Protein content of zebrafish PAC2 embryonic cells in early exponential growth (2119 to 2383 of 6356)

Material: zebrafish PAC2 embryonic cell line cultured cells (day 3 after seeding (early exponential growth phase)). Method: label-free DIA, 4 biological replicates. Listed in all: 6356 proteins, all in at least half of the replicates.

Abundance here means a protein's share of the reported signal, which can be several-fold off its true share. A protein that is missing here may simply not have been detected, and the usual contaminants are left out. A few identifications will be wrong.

rnps1 (RNA-binding protein with serine-rich domain 1): 67 ppm; bri3bp (Bri3-binding protein): 67 ppm; rbm22 (Pre-mRNA-splicing factor RBM22): 67 ppm; cpeb4 (Cytoplasmic polyadenylation element-binding protein 4): 66 ppm; sec24c (Protein transport protein Sec24C): 66 ppm; A0A8M9PJZ0: 66 ppm; sirt2 (NAD-dependent protein deacetylase): 66 ppm; si:dkey-16m19.1 (Uncharacterized protein cusr): 66 ppm; jpt1b (Jupiter microtubule associated homolog 1b isoform X1): 66 ppm; purb (Transcriptional regulator protein Pur-beta): 66 ppm; pawr (PRKC apoptosis WT1 regulator protein): 66 ppm; clta (Clathrin light chain): 66 ppm; uqcrh (Cytochrome b-c1 complex subunit 6): 66 ppm; anp32a (Acidic leucine-rich nuclear phosphoprotein 32 family member A): 66 ppm; pdcl3 (Phosducin-like protein 3): 66 ppm; ccn2a (CCN family member 2): 66 ppm.
uprt (Uracil phosphoribosyltransferase homolog): 66 ppm; nit2 (omega-amidase): 66 ppm; atp6v0d1 (V-type proton ATPase subunit d 1): 66 ppm; plxnb2a.1 (Plexin b2a): 66 ppm; thoc5 (THO complex subunit 5 homolog): 66 ppm; ctbp1 (C-terminal-binding protein 1): 66 ppm; wdr55 (WD repeat-containing protein 55): 66 ppm; si:ch211-210c8.6 (Uncharacterized protein si:ch211-210c8.6): 66 ppm; aaas (Achalasia, adrenocortical insufficiency, alacrimia): 66 ppm; c7a (Complement component C7): 66 ppm; ppig (peptidylprolyl isomerase): 66 ppm; ddx1 (ATP-dependent RNA helicase): 66 ppm; nup160 (Zgc:66306): 65 ppm; plpbp (Pyridoxal phosphate homeostasis protein): 65 ppm; ncstn (Nicastrin): 65 ppm; srsf10b (Serine/arginine-rich splicing factor 10): 65 ppm.
mrps9 (Small ribosomal subunit protein uS9m): 65 ppm; mrps22 (28S ribosomal protein S22, mitochondrial): 65 ppm; pbdc1 (Polysaccharide biosynthesis domain-containing 1): 65 ppm; slc25a55a (Mitochondrial glutamate carrier 1): 65 ppm; gne (Bifunctional UDP-N-acetylglucosamine 2-epimerase/N-acetylmannosamine kinase): 65 ppm; mrpl12 (Large ribosomal subunit protein bL12m): 65 ppm; stk25b (Serine/threonine-protein kinase 25): 65 ppm; bysl (Bystin): 65 ppm; pcyox1 (Prenylcysteine oxidase 1): 65 ppm; ssuh2 (Protein SSUH2 homolog): 65 ppm; drap1 (Dr1-associated corepressor): 65 ppm; A0A8M6Z7W7: 65 ppm; mfge8b (Milk fat globule EGF and factor V/VIII domain-containing b): 65 ppm; eci2 (Enoyl-CoA delta isomerase 2 isoform X1): 65 ppm; upp1 (Uridine phosphorylase): 65 ppm; tecrb (Very-long-chain enoyl-CoA reductase): 64 ppm.
inpp5l (inositol-polyphosphate 5-phosphatase): 64 ppm; pold2 (DNA polymerase delta subunit 2): 64 ppm; ralbb (small monomeric GTPase): 64 ppm; ubl5 (Ubiquitin-like protein 5): 64 ppm; A0A8M2BGS3: 64 ppm; opa3 (Optic atrophy 3 protein homolog): 64 ppm; dnaja3a (DnaJ homolog subfamily A member 3, mitochondrial): 64 ppm; pnn (Pinin): 64 ppm; gatd3 (Glutamine amidotransferase-like class 1 domain-containing protein 3, mitochondrial): 64 ppm; taf4a (Transcription initiation factor TFIID subunit 4 isoform X2): 64 ppm; coro7 (Coronin): 64 ppm; pgrmc1 (Membrane-associated progesterone receptor component 1): 64 ppm; zgc:103438 (Uncharacterized protein isoform X2): 64 ppm; slc29a1a (Equilibrative nucleoside transporter 1a isoform X1): 64 ppm; snrpb2 (Small nuclear ribonucleoprotein polypeptide B2): 64 ppm; cope (Coatomer subunit epsilon): 64 ppm.
gldc (glycine dehydrogenase (aminomethyl-transferring)): 64 ppm; lamtor3 (Ragulator complex protein LAMTOR3): 64 ppm; papss1 (3'-phosphoadenosine 5'-phosphosulfate synthase 1): 64 ppm; naa35 (N-alpha-acetyltransferase 35, NatC auxiliary subunit): 64 ppm; pum3 (Pumilio homolog 3): 64 ppm; dctn4 (Dynactin subunit 4): 64 ppm; adtrp1 (Zgc:112175): 64 ppm; A0A8M3AJC2: 64 ppm; prpf3 (U4/U6 small nuclear ribonucleoprotein Prp3): 64 ppm; clint1a (Clathrin interactor 1a): 63 ppm; eml1 (Echinoderm microtubule-associated protein-like 1 isoform X4): 63 ppm; dbn1 (Drebrin): 63 ppm; zgc:55558 (small monomeric GTPase): 63 ppm; hspa14 (Heat shock 70 kDa protein 14): 63 ppm; atp5mea (ATP synthase F(0) complex subunit e, mitochondrial): 63 ppm; pofut2 (GDP-fucose protein O-fucosyltransferase 2): 63 ppm.
pola2 (DNA polymerase alpha subunit B): 63 ppm; utp18 (U3 small nucleolar RNA-associated protein 18 homolog): 63 ppm; ptdss1 (Phosphatidylserine synthase 1): 63 ppm; atp2b4 (P-type Ca(2+) transporter): 63 ppm; nploc4 (Nuclear protein localization protein 4 homolog): 63 ppm; srpra (SRP receptor subunit alpha): 63 ppm; xab2 (Pre-mRNA-splicing factor SYF1): 63 ppm; ubfd1 (Ubiquitin domain-containing protein UBFD1 isoform X1): 63 ppm; A0A8M2B821: 63 ppm; polr2eb (DNA-directed RNA polymerases I, II, and III subunit RPABC1): 63 ppm; znf576.2 (Zgc:175096 protein): 63 ppm; Prorsd1 (Prolyl-tRNA synthetase associated domain-containing protein 1): 63 ppm; aak1b (non-specific serine/threonine protein kinase): 63 ppm; rabif (Guanine nucleotide exchange factor MSS4): 63 ppm; eif2b4 (Translation initiation factor eIF2B subunit delta): 63 ppm; mrps27 (Small ribosomal subunit protein mS27): 63 ppm.
serpinb1l1 (Leukocyte elastase inhibitor): 62 ppm; tgfb1b (Transforming growth factor beta): 62 ppm; uggt2 (UDP-glucose ceramide glucosyltransferase-like 1): 62 ppm; alg5 (Dolichyl-phosphate beta-glucosyltransferase): 62 ppm; opa1 (Dynamin-like GTPase OPA1, mitochondrial): 62 ppm; nle1 (Notchless protein homolog 1): 62 ppm; arpc5b (Actin-related protein 2/3 complex subunit 5): 62 ppm; tln2a (Talin-2a): 62 ppm; rca2.1 (Regulator of complement activation group 2 gene 1): 62 ppm; eif2ak2 (non-specific serine/threonine protein kinase): 62 ppm; rac2 (small monomeric GTPase): 62 ppm; rab21 (Ras-related protein Rab-21): 62 ppm; ralab (small monomeric GTPase): 62 ppm; mrpl10 (Large ribosomal subunit protein uL10m): 62 ppm; enoph1 (Enolase-phosphatase E1): 62 ppm; tm9sf5 (Transmembrane 9 superfamily member): 62 ppm.
tmem65 (Transmembrane protein 65): 62 ppm; oga (Protein O-GlcNAcase): 62 ppm; gstm.1 (glutathione transferase): 62 ppm; nup85 (Nuclear pore complex protein Nup85): 62 ppm; naa15b (N-alpha-acetyltransferase 15, NatA auxiliary subunit b): 62 ppm; polr1b (DNA-directed RNA polymerase I subunit RPA2): 62 ppm; tarbp2 (RISC-loading complex subunit tarbp2): 62 ppm; nr2f2 (COUP transcription factor 2): 61 ppm; gmds (GDP-mannose 4,6 dehydratase): 61 ppm; ccdc6a (Ccdc6a protein): 61 ppm; mvk (Mevalonate kinase): 61 ppm; mrpl13 (Large ribosomal subunit protein uL13m): 61 ppm; bphl (Biphenyl hydrolase like): 61 ppm; tmtc3 (Protein O-mannosyl-transferase TMTC3): 61 ppm; larp1 (La-related protein 1 isoform X2): 61 ppm; tpd52l2a (Tpd52 like 2a isoform 4): 61 ppm.
dync1li1 (Dynein light intermediate chain): 61 ppm; ptp4a2b (Protein tyrosine phosphatase 4A2b): 61 ppm; prrx1b (Paired mesoderm homeobox protein 1b isoform X1): 61 ppm; mrpl17 (Large ribosomal subunit protein bL17m): 61 ppm; tmco1 (Calcium load-activated calcium channel): 61 ppm; yme1l1b (ATP-dependent zinc metalloprotease YME1L1): 61 ppm; tacc1 (Transforming acidic coiled-coil-containing protein 1 isoform X1): 61 ppm; trnt1 (CCA tRNA nucleotidyltransferase 1, mitochondrial): 61 ppm; f8 (Coagulation factor VIII): 61 ppm; supt4h1 (Transcription elongation factor SPT4): 61 ppm; brd3b (Bromodomain-containing protein 3b isoform X3): 61 ppm; pgm1 (Phosphoglucomutase-1): 61 ppm; ano10 (Anoctamin-10): 61 ppm; ddah2 (Dimethylarginine dimethylaminohydrolase 2): 61 ppm; si:dkey-276j7.1 (Si:dkey-276j7.1): 61 ppm; sdha (Succinate dehydrogenase [ubiquinone] flavoprotein subunit, mitochondrial): 61 ppm.
sult1st1 (Cytosolic sulfotransferase 1): 61 ppm; psme4b (Proteasome activator complex subunit 4B): 61 ppm; celf2 (CUGBP Elav-like family member 2): 61 ppm; A0A8N7UQW5: 61 ppm; pdk1 (Protein-serine/threonine kinase): 60 ppm; exosc5 (Exosome complex component RRP46): 60 ppm; cops6 (COP9 signalosome complex subunit 6): 60 ppm; sf1 (Branchpoint-bridging protein): 60 ppm; pdhx (Dihydrolipoamide acetyltransferase component of pyruvate dehydrogenase complex): 60 ppm; preb (Prolactin regulatory element-binding): 60 ppm; psmd10 (26S proteasome non-ATPase regulatory subunit 10): 60 ppm; rae1 (mRNA export factor): 60 ppm; ldhbb (L-lactate dehydrogenase B-B chain): 60 ppm; cyp2aa6 (Cytochrome P450 2AA6): 60 ppm; nagk (N-acetyl-D-glucosamine kinase): 60 ppm; p4ha1a (Prolyl 4-hydroxylase subunit alpha-1): 60 ppm.
arhgap35a (Rho GTPase-activating protein 35): 60 ppm; ube2a (E2 ubiquitin-conjugating enzyme): 60 ppm; txnrd3 (thioredoxin-disulfide reductase (NADPH)): 60 ppm; agla (Glycogen debranching enzyme): 60 ppm; polr2g (DNA-directed RNA polymerase II subunit RPB7): 60 ppm; fdx1 (Adrenodoxin, mitochondrial): 60 ppm; dhrs7b (Dehydrogenase/reductase SDR family member 7B): 60 ppm; apooa (MICOS complex subunit): 60 ppm; dus3l (tRNA-dihydrouridine(47) synthase [NAD(P)(+)]): 60 ppm; fhit (Bis(5'-adenosyl)-triphosphatase): 60 ppm; fxr2 (Fragile X mental retardation syndrome-related protein 2): 60 ppm; rbm19 (Probable RNA-binding protein 19): 60 ppm; wdr26 (WD repeat-containing protein 26): 59 ppm; usp8 (Ubiquitin carboxyl-terminal hydrolase 8): 59 ppm; lman2lb (Lectin, mannose-binding 2-like b): 59 ppm; ncaph (Condensin complex subunit 2): 59 ppm.
pdcl (Phosducin-like): 59 ppm; kyat1 (Kynurenine aminotransferase 1): 59 ppm; mthfd1a (C-1-tetrahydrofolate synthase, cytoplasmic): 59 ppm; vps29 (Vacuolar protein sorting-associated protein 29): 59 ppm; ube2g1b (Ubiquitin-conjugating enzyme E2 G1): 59 ppm; gopc (Golgi-associated PDZ and coiled-coil motif-containing protein): 59 ppm; dhrs13l1 (Dehydrogenase/reductase (SDR family) member 13-like 1): 59 ppm; src (Proto-oncogene tyrosine-protein kinase Src): 59 ppm; clpxa (ATP-dependent clpX-like chaperone, mitochondrial): 59 ppm; A0A8M9Q3B3: 59 ppm; pdgfrb (Platelet-derived growth factor receptor alpha): 59 ppm; dap3 (Small ribosomal subunit protein mS29): 59 ppm; dock1 (Dedicator of cytokinesis 1): 59 ppm; tsg101a (Tumor susceptibility 101a): 59 ppm; emc10 (ER membrane protein complex subunit 10): 59 ppm; slc38a5a (Sodium-coupled neutral amino acid transporter 3): 59 ppm.
decr1 (2,4-dienoyl-CoA reductase [(3E)-enoyl-CoA-producing], mitochondrial): 59 ppm; dis3l2 (DIS3-like exonuclease 2): 59 ppm; cdc34b (E2 ubiquitin-conjugating enzyme): 59 ppm; tmx4 (Zgc:112303): 59 ppm; mat1a (S-adenosylmethionine synthase): 59 ppm; u2af2a (Splicing factor U2AF subunit): 58 ppm; gpc1b (Glypican-1): 58 ppm; gstt1a (glutathione transferase): 58 ppm; osbp (Oxysterol-binding protein): 58 ppm; rab24 (Ras-related protein Rab-24): 58 ppm; grpel1 (GrpE protein homolog): 58 ppm; pfkfb1 (6-phosphofructo-2-kinase/fructose-2, 6-bisphosphatase 1 isoform X1): 58 ppm; slc25a19 (Mitochondrial thiamine pyrophosphate carrier): 58 ppm; kyat3.2 (Kynurenine--oxoglutarate transaminase 3): 58 ppm; zc3h15 (Zinc finger CCCH domain-containing protein 15): 58 ppm; samd4a (Protein Smaug homolog 1): 58 ppm.
ldah (Lipid droplet-associated hydrolase): 58 ppm; taok2a (non-specific serine/threonine protein kinase): 58 ppm; gsto2 (Glutathione S-transferase omega): 58 ppm; ccn1 (CCN family member 1): 58 ppm; rnmt (mRNA cap guanine-N(7) methyltransferase): 58 ppm; bag3 (BCL2-associated athanogene 3): 58 ppm; pcyt2 (ethanolamine-phosphate cytidylyltransferase): 58 ppm; rasa1a (Ras GTPase-activating protein 1): 58 ppm; bckdk (Protein-serine/threonine kinase): 58 ppm; irf2bp2a (Interferon regulatory factor 2-binding protein 2-A): 58 ppm; itpa (Inosine triphosphate pyrophosphatase): 58 ppm; pkn2 (Serine/threonine-protein kinase N2): 58 ppm; nxn (Nucleoredoxin): 58 ppm; tlcd2 (TLC domain-containing protein 2): 58 ppm; trappc13 (Trafficking protein particle complex subunit 13): 58 ppm; psmb12 (Proteasome subunit beta): 58 ppm.
pdxp (Pyridoxal (pyridoxine, vitamin B6) phosphatase): 58 ppm; dab2ipb (DAB2 interacting protein b isoform X2): 58 ppm; dph5 (diphthine methyl ester synthase): 58 ppm; enah (Protein enabled homolog): 58 ppm; si:dkey-240h12.4 (Death-associated protein kinase 2): 57 ppm; rab23 (Ras-related protein Rab-23): 57 ppm; eif4e3 (Eukaryotic translation initiation factor 4E type 3): 57 ppm; sncga (Gamma1b-synuclein): 57 ppm; syap1 (Synapse-associated protein 1): 57 ppm; cryl1 (L-gulonate 3-dehydrogenase): 57 ppm; A0A8M6Z5F8: 57 ppm; bcl7bb (B-cell CLL/lymphoma 7 protein family member B-B): 57 ppm; adka (Adenosine kinase): 57 ppm; grwd1 (Glutamate-rich WD repeat-containing protein 1): 57 ppm; wdr48 (WD repeat-containing protein 48): 57 ppm; naprt (Nicotinate phosphoribosyltransferase): 57 ppm.
phospho2 (Phosphatase, orphan 2): 57 ppm; mtmr2 (Phosphatidylinositol-3,5-bisphosphate 3-phosphatase MTMR2): 57 ppm; adkb (Adenosine kinase): 57 ppm; stat6 (Signal transducer and activator of transcription): 57 ppm; skic8 (Superkiller complex protein 8): 57 ppm; nucks1a (Nuclear casein kinase and cyclin-dependent kinase substrate 1): 57 ppm; coq5 (2-methoxy-6-polyprenyl-1,4-benzoquinol methylase, mitochondrial): 57 ppm; ddx17 (RNA helicase): 57 ppm; ercc6l (DNA excision repair protein ERCC-6-like): 57 ppm; agk (Acylglycerol kinase, mitochondrial): 57 ppm; ddrgk1 (DDRGK domain-containing protein 1): 57 ppm; ift27 (Intraflagellar transport 27 homolog (Chlamydomonas)): 57 ppm; mrgbp (C20orf20 homolog (H. sapiens)): 57 ppm; eif4e1c (Eukaryotic translation initiation factor 4E family member 1c): 57 ppm; ranbp3b (Ran-binding protein 3): 57 ppm; srsf2a (Serine/arginine-rich splicing factor 2): 57 ppm.
bpnt1 (3'(2'),5'-bisphosphate nucleotidase 1): 57 ppm; chaf1b (Chromatin assembly factor 1 subunit B): 57 ppm; acaa1 (3-ketoacyl-CoA thiolase, peroxisomal): 57 ppm; plrg1 (Pleiotropic regulator 1): 57 ppm; lsm3 (U6 snRNA-associated Sm-like protein LSm3): 57 ppm; asph (Aspartyl/asparaginyl beta-hydroxylase isoform X4): 57 ppm; ppp1cab (Serine/threonine-protein phosphatase): 57 ppm; slc1a4 (Amino acid transporter): 57 ppm; coa7 (Cytochrome c oxidase assembly factor 7): 57 ppm.